gldc-1, Glycine cleavage system P protein in Caenorhabditis elegans [Q21962]

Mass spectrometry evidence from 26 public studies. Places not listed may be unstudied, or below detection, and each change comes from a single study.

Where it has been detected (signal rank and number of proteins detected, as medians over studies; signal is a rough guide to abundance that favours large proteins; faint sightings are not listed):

• intestine | rank 100 of 2100 (1 study)
• young adult | rank 210 of 4900 (3 studies, 200 to 300)
• whole animal | rank 310 of 4700 (4 studies, 180 to 430)
• whole organism | rank 400 of 4500 (5 studies, 240 to 690)
• L4 larva | rank 290 of 1700 (1 study)
• whole body | rank 530 of 3000 (6 studies, 82 to 820)
• whole worm | rank 600 of 1400 (1 study)
• adult worm | rank 850 of 2100 (1 study)
• gonad | rank 1200 of 2500 (1 study)

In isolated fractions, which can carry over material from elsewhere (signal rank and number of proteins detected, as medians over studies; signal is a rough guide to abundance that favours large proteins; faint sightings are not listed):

• whole animal, insoluble fraction | rank 230 of 3900 (1 study)
• whole-animal lysate, soluble fraction | rank 440 of 4000 (1 study)
• whole-animal lysate, insoluble fraction | rank 640 of 2700 (1 study)

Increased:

• added Sip1 vs no added chaperone [insoluble fraction of lysate from non-synchronized hsp-17 deletion Caenorhabditis elegans heated at 37 °C]: 5× (n=4)

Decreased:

• adult day 10 vs adult day 5 [single whole adult Caenorhabditis elegans worms]: 1.6× (n=10)
• UV-B (60 mJ/cm2, 6 h) vs mock treatment [whole L1 larvae of Caenorhabditis elegans (wild type N2)]: 1.6× (n=5)
• UV-B (60 mJ/cm2, 6 h) vs mock treatment [whole L1 larvae of Caenorhabditis elegans lin-52(n771) mutants]: 1.6× (n=5)
• day 6 vs day 0, wild type [insoluble protein aggregates from Caenorhabditis elegans]: 2.5× (n=3)
• day 15 vs day 1 of adulthood, wild type [whole adult C. elegans worms]: 1.7× (n=4)
• 200 µg/mL silica nanoparticles vs water mock control [whole 4-day-old adult Caenorhabditis elegans EG1285 unc-47p::GFP GABAergic reporter worms]: 1.5× (n=6)
• metformin (100 mM) vs untreated, in wild-type worms [whole wild-type Caenorhabditis elegans worms grown on E. coli]: 1.8× (n=3)

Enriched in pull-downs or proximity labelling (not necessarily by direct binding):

• anti-Lys48-linked polyubiquitin IP vs anti-FLAG control IP [immunoprecipitates from wild-type Caenorhabditis elegans at day 5 of adulthood]: 3.3× (n=3)
• TurboID::NPP-14 pull-down vs TurboID::PIE-1 3'UTR control [TurboID proximity-labelling pull-downs from adult Caenorhabditis elegans]: 5.1× (n=3)

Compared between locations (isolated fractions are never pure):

• gonad vs intestine, single-worm tissue [Caenorhabditis elegans]: 28× lower (n=6)
• gonad vs intestine, tissue pooled from five worms [Caenorhabditis elegans]: 210× lower (n=4)
• gonad vs intestine [Caenorhabditis elegans]: 33× lower (n=3)